**Probable HIT family protein (PA0656) in Pseudomonas aeruginosa [Q9I5R5]**

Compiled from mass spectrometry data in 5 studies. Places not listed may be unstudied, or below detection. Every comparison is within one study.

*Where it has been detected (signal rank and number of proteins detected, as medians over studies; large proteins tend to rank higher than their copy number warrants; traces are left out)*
- cultured cells  rank 940 of 2800 (5 studies, 640 to 2300)

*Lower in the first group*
- Pseudomonas aeruginosa cultured in LB medium to early stationary phase | oxaborole-resistant mutant 5 vs wild type | 4.8x (n=4)
- Pseudomonas aeruginosa cultured in LB medium to early stationary phase | oxaborole-resistant mutant 7 vs wild type | 4.8x (n=4)
- Pseudomonas aeruginosa cultured in LB medium to early stationary phase | oxaborole-resistant mutant 10 vs wild type | 10x (n=4)